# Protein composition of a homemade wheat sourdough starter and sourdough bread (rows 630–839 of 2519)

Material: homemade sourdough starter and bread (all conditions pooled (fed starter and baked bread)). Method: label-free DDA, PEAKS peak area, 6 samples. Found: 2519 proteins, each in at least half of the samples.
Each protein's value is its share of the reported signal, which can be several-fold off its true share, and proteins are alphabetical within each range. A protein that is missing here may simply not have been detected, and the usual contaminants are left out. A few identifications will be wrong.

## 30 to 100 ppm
A0A3B5Y1I8 (Coatomer subunit delta) from Triticum aestivum; A0A3B5YSY9 (Carboxypeptidase) from Triticum aestivum; A0A3B5ZM30 (Omega gliadin) from Triticum aestivum; A0A3B6FQU7 (Protein SGT1 homolog) from Triticum aestivum; A0A3B6KMA3 (Late embryogenesis abundant protein LEA-2 subgroup domain-containing protein) from Triticum aestivum; A0A8I6WJL7 (Nucleoside diphosphate kinase) from Hordeum vulgare; A0A8I6YWJ8 (Enoyl reductase (ER) domain-containing protein) from Hordeum vulgare; AO440_000698 (Guanine nucleotide-binding protein subunit beta-like protein) from Candida glabrata; AO440_002126 (Glucose-6-phosphate isomerase) from Candida glabrata; AO440_002376 (40S ribosomal protein S16) from Candida glabrata; AO440_002921 (40S ribosomal protein S24) from Candida glabrata; AO440_003075 (40S ribosomal protein S12) from Candida glabrata; AO440_003734 (Histone H2B) from Candida glabrata.
ATP2 (ATP synthase subunit beta, mitochondrial) from Saccharomyces cerevisiae; CAMPLR22A2D_LOCUS2829 (2-oxoglutarate dehydrogenase mitochondrial) from Triticum aestivum; CAMPLR22A2D_LOCUS2926 (Uncharacterized protein) from Triticum aestivum; CAMPLR22A2D_LOCUS971 (UDP-glucuronate decarboxylase) from Triticum aestivum; CFC21_007531 (Inhibitor I9 domain-containing protein) from Triticum aestivum; CFC21_008235 (Ras-related protein Rab7) from Triticum aestivum; CFC21_009544 (Nucleoside diphosphate kinase) from Triticum aestivum; CFC21_009750 (Knottin scorpion toxin-like domain-containing protein) from Triticum aestivum; CFC21_010307 (Bifunctional inhibitor/plant lipid transfer protein/seed storage helical domain-containing protein) from Triticum aestivum; CFC21_012035 (UDP-glucuronate decarboxylase) from Triticum aestivum; CFC21_012134 (Uncharacterized protein) from Triticum aestivum; CFC21_015182 (L-ascorbate peroxidase) from Triticum aestivum; CFC21_015448 (Large ribosomal subunit protein uL15/eL18 domain-containing protein) from Triticum aestivum.
CFC21_015926 (30S ribosomal protein S4 chloroplastic) from Triticum aestivum; CFC21_017136 (Uncharacterized protein) from Triticum aestivum; CFC21_017499 (Uncharacterized protein) from Triticum aestivum; CFC21_018641 (Uncharacterized protein) from Triticum aestivum; CFC21_018664 (26S proteasome non-ATPase regulatory subunit 1 homolog) from Triticum aestivum; CFC21_020406 (Clathrin light chain) from Triticum aestivum; CFC21_022971 (isopentenyl-diphosphate Delta-isomerase) from Triticum aestivum; CFC21_026423 (Barwin domain-containing protein) from Triticum aestivum; CFC21_031039 (ornithine carbamoyltransferase) from Triticum aestivum; CFC21_032073 (MPN domain-containing protein) from Triticum aestivum; CFC21_033163 (Knottin scorpion toxin-like domain-containing protein) from Triticum aestivum; CFC21_034013 (PH domain-containing protein) from Triticum aestivum; CFC21_035479 (NADP-dependent oxidoreductase domain-containing protein) from Triticum aestivum.
CFC21_036219 (Calcyclin-binding protein) from Triticum aestivum; CFC21_036850 (UDP-glucuronate decarboxylase) from Triticum aestivum; CFC21_037555 (C3H1-type domain-containing protein) from Triticum aestivum; CFC21_039831 (PH domain-containing protein) from Triticum aestivum; CFC21_040731 (Ras-related protein Rab7) from Triticum aestivum; CFC21_041058 (Aconitate hydratase) from Triticum aestivum; CFC21_041750 (Vacuolar proton pump subunit B) from Triticum aestivum; CFC21_043252 (fructokinase) from Triticum aestivum; CFC21_047432 (Protein SGT1 homolog) from Triticum aestivum; CFC21_048131 (Nucleobase-ascorbate transporter 2) from Triticum aestivum; CFC21_051183 (Uncharacterized protein) from Triticum aestivum; CFC21_052098 (Uncharacterized protein) from Triticum aestivum; CFC21_053265 (DNA/RNA-binding protein Alba-like domain-containing protein) from Triticum aestivum.
CFC21_053281 (Endoplasmic reticulum oxidoreductin-1) from Triticum aestivum; CFC21_054223 (Prohibitin) from Triticum aestivum; CFC21_055595 (Pectate lyase superfamily protein domain-containing protein) from Triticum aestivum; CFC21_059173 (Dolichyl-diphosphooligosaccharide--protein glycosyltransferase subunit 1) from Triticum aestivum; CFC21_059992 (C2 domain-containing protein) from Triticum aestivum; CFC21_060792 (Eukaryotic translation initiation factor 3 subunit B) from Triticum aestivum; CFC21_065114 (DUF3700 domain-containing protein) from Triticum aestivum; CFC21_066243 (Histidine kinase/HSP90-like ATPase domain-containing protein) from Triticum aestivum; CFC21_066778 (Enoyl reductase (ER) domain-containing protein) from Triticum aestivum; CFC21_067483 (Dehydrin) from Triticum aestivum; CFC21_067907 (Succinate dehydrogenase [ubiquinone] flavoprotein subunit mitochondrial) from Triticum aestivum; CFC21_068240 (H15 domain-containing protein) from Triticum aestivum; CFC21_068337 (RNA helicase) from Triticum aestivum.
CFC21_068463 (ADP-ribosylation factor) from Triticum aestivum; CFC21_069977 (Knottin scorpion toxin-like domain-containing protein) from Triticum aestivum; CFC21_074461 (Dihydrolipoamide acetyltransferase component of pyruvate dehydrogenase complex) from Triticum aestivum; CFC21_074532 (Alpha-mannosidase) from Triticum aestivum; CFC21_075139 (Uncharacterized protein) from Triticum aestivum; CFC21_078299 (Alpha-mannosidase) from Triticum aestivum; CFC21_078725 (Probable 6-phosphogluconolactonase) from Triticum aestivum; CFC21_084629 (UspA domain-containing protein) from Triticum aestivum; CFC21_087073 (cellulase) from Triticum aestivum; CFC21_087321 (26S proteasome non-ATPase regulatory subunit 2 homolog) from Triticum aestivum; CFC21_088881 (ornithine carbamoyltransferase) from Triticum aestivum; CFC21_088970 (Eukaryotic translation initiation factor 3 subunit B) from Triticum aestivum; CFC21_089636 (Ribosomal protein L35A) from Triticum aestivum.
CFC21_094045 (SHSP domain-containing protein) from Triticum aestivum; CFC21_095132 (Pectate lyase superfamily protein domain-containing protein) from Triticum aestivum; CFC21_097367 (Oleosin) from Triticum aestivum; CFC21_098071 (transaldolase) from Triticum aestivum; CFC21_098791 (GH18 domain-containing protein) from Triticum aestivum; CFC21_100720 (HMG1/2-like protein) from Triticum aestivum; CFC21_101655 (Enoyl reductase (ER) domain-containing protein) from Triticum aestivum; CFC21_101701 (GOLD domain-containing protein) from Triticum aestivum; CFC21_103773 (Vacuolar proton pump subunit B) from Triticum aestivum; CFC21_104226 (Peptidyl-prolyl cis-trans isomerase) from Triticum aestivum; CFC21_105956 (chitinase) from Triticum aestivum; CFC21_106476 (Pectate lyase superfamily protein domain-containing protein) from Triticum aestivum; CFC21_106676 (RuBisCO large subunit-binding protein subunit beta chloroplastic) from Triticum aestivum.
CFC21_107997 (sucrose synthase) from Triticum aestivum; CFC21_108038 (Aldose 1-epimerase) from Triticum aestivum; CFC21_109215 (Peroxiredoxin) from Triticum aestivum; CFC21_109267 (Co-chaperone protein p23) from Triticum aestivum; CPR1 (Peptidyl-prolyl cis-trans isomerase) from Saccharomyces cerevisiae; EFB1 (Elongation factor 1-beta) from Saccharomyces cerevisiae; Em-D1 (Em protein) from Triticum aestivum; GA3ox-B3 (GA3ox-B3 protein) from Triticum aestivum; GPP1 (Glycerol-1-phosphate phosphohydrolase 1) from Saccharomyces cerevisiae; GPP2 (Glycerol-1-phosphate phosphohydrolase 2) from Saccharomyces cerevisiae; groEL (Chaperonin GroEL) from Lactiplantibacillus plantarum; hbsU (DNA-binding protein HU) from Lactiplantibacillus plantarum; HSP12 (12 kDa heat shock protein) from Saccharomyces cerevisiae.
HTB2 (Histone H2B.2) from Saccharomyces cerevisiae; HvTIP3 (Predicted protein) from Hordeum vulgare; HXK1 (Hexokinase-1) from Saccharomyces cerevisiae; LOC123039083 (H(+)-exporting diphosphatase) from Triticum aestivum; LOC123056303 (Cold shock domain protein 2) from Triticum aestivum; LOC123057938 (Uncharacterized protein) from Triticum aestivum; LOC123065360 (Large ribosomal subunit protein eL28) from Triticum aestivum; LOC123082299 (Bifunctional inhibitor/plant lipid transfer protein/seed storage helical domain-containing protein) from Triticum aestivum; LOC123085077 (Purple acid phosphatase) from Triticum aestivum; LOC123085627 (LL-diaminopimelate aminotransferase) from Triticum aestivum; LOC123092501 (L-ascorbate peroxidase) from Triticum aestivum; LOC123098844 (Dolichyl-diphosphooligosaccharide--protein glycosyltransferase subunit 1) from Triticum aestivum; LOC123120564 (Tonoplast intrinsic protein) from Triticum aestivum.
LOC123132023 (Eukaryotic translation initiation factor 3 subunit F) from Triticum aestivum; LOC123132233 (26S proteasome non-ATPase regulatory subunit 2 homolog) from Triticum aestivum; LOC123182072 (Cytochrome c) from Triticum aestivum; LOC123182430 (Proteasome subunit alpha type) from Triticum aestivum; LOC123182510 (Carboxypeptidase) from Triticum aestivum; LOC123189923 (STI1 domain-containing protein) from Triticum aestivum; LOC123399673 (peptidylprolyl isomerase) from Hordeum vulgare; LOC123399784 (Proteasome subunit alpha type) from Hordeum vulgare; LOC123400027 (Predicted protein) from Hordeum vulgare; LOC123402047 (Eukaryotic translation initiation factor 3 subunit J) from Hordeum vulgare; LOC123403689 (ornithine carbamoyltransferase) from Hordeum vulgare; LOC123406977 (Dolichyl-diphosphooligosaccharide--protein glycosyltransferase 48 kDa subunit) from Hordeum vulgare; LOC123407251 (Peptidyl-prolyl cis-trans isomerase) from Hordeum vulgare.
LOC123410319 (Predicted protein) from Hordeum vulgare; LOC123413142 (RuBisCO large subunit-binding protein subunit beta chloroplastic) from Hordeum vulgare; LOC123424186 (Histone H3) from Hordeum vulgare; LOC123424293 (Predicted protein) from Hordeum vulgare; LOC123425324 (Translation elongation factor EF1B beta/delta subunit guanine nucleotide exchange domain-containing protein) from Hordeum vulgare; LOC123425748 (Predicted protein) from Hordeum vulgare; LOC123426333 (Eukaryotic translation initiation factor 5A) from Hordeum vulgare; LOC123426482 (Uncharacterized protein) from Hordeum vulgare; LOC123428033 (Predicted protein) from Hordeum vulgare; LOC123428506 (inorganic diphosphatase) from Hordeum vulgare; LOC123440636 (UDP-glucuronate decarboxylase) from Hordeum vulgare; LOC123443387 (Predicted protein) from Hordeum vulgare; LOC123444004 (NAB domain-containing protein) from Hordeum vulgare.
LOC123444444 (Calcyclin-binding protein) from Hordeum vulgare; LOC123444457 (Predicted protein) from Hordeum vulgare; LOC123445075 (fructokinase) from Hordeum vulgare; LOC123445209 (C3H1-type domain-containing protein) from Hordeum vulgare; LOC123446525 (Predicted protein) from Hordeum vulgare; LOC123446998 (Predicted protein) from Hordeum vulgare; LOC123446999 (Chaperone protein ClpB1) from Hordeum vulgare; LOC123447177 (Predicted protein) from Hordeum vulgare; LOC123447531 (Predicted protein) from Hordeum vulgare; LOC123447805 (Eukaryotic translation initiation factor 3 subunit B) from Hordeum vulgare; LOC123448947 (L-ascorbate peroxidase) from Hordeum vulgare; LOC123450729 (Aspartic proteinase) from Hordeum vulgare; LOC123452477 (Succinate dehydrogenase [ubiquinone] flavoprotein subunit mitochondrial) from Hordeum vulgare.
LOC123452734 (Eukaryotic translation initiation factor 3 subunit B) from Hordeum vulgare; LOC123452849 (RNA helicase) from Hordeum vulgare; LOC123452946 (ADP-ribosylation factor) from Hordeum vulgare; LOC606368 (Delta-1-pyrroline-5-carboxylate synthase) from Triticum aestivum; LOC778397 (Peptidase A1 domain-containing protein) from Triticum aestivum; NRX1-2DL (protein-disulfide reductase) from Triticum aestivum; P30569 (EC protein I/II) from Triticum aestivum; pgk (Phosphoglycerate kinase) from Amylolactobacillus amylophilus; pgk (Phosphoglycerate kinase) from Lactiplantibacillus plantarum; PMA1 (Plasma membrane ATPase 1) from Saccharomyces cerevisiae; PSA1 (Mannose-1-phosphate guanyltransferase) from Saccharomyces cerevisiae; RNR2 (Ribonucleoside-diphosphate reductase small chain 1) from Saccharomyces cerevisiae; RPL10 (Large ribosomal subunit protein uL16) from Saccharomyces cerevisiae.
RPL12B (Large ribosomal subunit protein uL11B) from Saccharomyces cerevisiae; RPL16B (Large ribosomal subunit protein uL13B) from Saccharomyces cerevisiae; RPL18A_1 (60S ribosomal protein L18A) from Maudiozyma exigua; RPL2A_3 (60S ribosomal protein L2A) from Maudiozyma exigua; RPL3 (Large ribosomal subunit protein uL3) from Saccharomyces cerevisiae; RPL30 (Large ribosomal subunit protein eL30) from Saccharomyces cerevisiae; RPL31B (Large ribosomal subunit protein eL31B) from Saccharomyces cerevisiae; RPL31_1 (60S ribosomal protein L31) from Maudiozyma exigua; RPL33A (Large ribosomal subunit protein eL33A) from Saccharomyces cerevisiae; RPL34B (Large ribosomal subunit protein eL34B) from Saccharomyces cerevisiae; RPL7 (60S ribosomal protein L7) from Maudiozyma exigua; RPS10A (Small ribosomal subunit protein eS10A) from Saccharomyces cerevisiae; RPS11A (Small ribosomal subunit protein uS17A) from Saccharomyces cerevisiae.
RPS16_2 (40S ribosomal protein S16) from Maudiozyma exigua; RPS2 (40S ribosomal protein) from Maudiozyma exigua; RPS21B (Small ribosomal subunit protein eS21B) from Saccharomyces cerevisiae; RPS25B (Small ribosomal subunit protein eS25B) from Saccharomyces cerevisiae; RPS26B (Small ribosomal subunit protein eS26B) from Saccharomyces cerevisiae; RPS6_2 (40S ribosomal protein S6) from Maudiozyma exigua; rpsS (Small ribosomal subunit protein uS19) from Amylolactobacillus amylophilus; rpsS (Small ribosomal subunit protein uS19) from Lactiplantibacillus plantarum; SOD3.2 (Superoxide dismutase) from Triticum aestivum; SSC1 (Import motor subunit, mitochondrial) from Saccharomyces cerevisiae; Taxi-IV (Xylanase inhibitor TAXI-IV) from Triticum aestivum; TDEL0A02810 (Large ribosomal subunit protein eL14 domain-containing protein) from Torulaspora delbrueckii; TDEL0A04310 (40S ribosomal protein S18) from Torulaspora delbrueckii.
TDEL0D02890 (40S ribosomal protein S25) from Torulaspora delbrueckii; TDEL0E04750 (Glyceraldehyde-3-phosphate dehydrogenase) from Torulaspora delbrueckii; TDEL0E05140 (Ribosomal protein L30 ferredoxin-like fold domain-containing protein) from Torulaspora delbrueckii; TDEL0H00620 (Small ribosomal subunit protein uS7 domain-containing protein) from Torulaspora delbrueckii; TDEL0H00930 (ATP-dependent RNA helicase eIF4A) from Torulaspora delbrueckii; TDEL0H00950 (40S ribosomal protein S21) from Torulaspora delbrueckii; TEF4 (Elongation factor 1-gamma 2) from Saccharomyces cerevisiae; tpiA (Triosephosphate isomerase) from Companilactobacillus paralimentarius; WICANDRAFT_28207 (Fructose-bisphosphate aldolase) from Wickerhamomyces anomalus; WICANDRAFT_36077 (60S ribosomal protein L27) from Wickerhamomyces anomalus; WICANDRAFT_66725 (40S ribosomal protein S16) from Wickerhamomyces anomalus; WICANDRAFT_79430 (40S ribosomal protein S18) from Wickerhamomyces anomalus; WICANDRAFT_80925 (RP21) from Wickerhamomyces anomalus.
WICANDRAFT_86996 (non-chaperonin molecular chaperone ATPase) from Wickerhamomyces anomalus; Xip-III (Xylanase inhibitor XIP-III) from Triticum aestivum.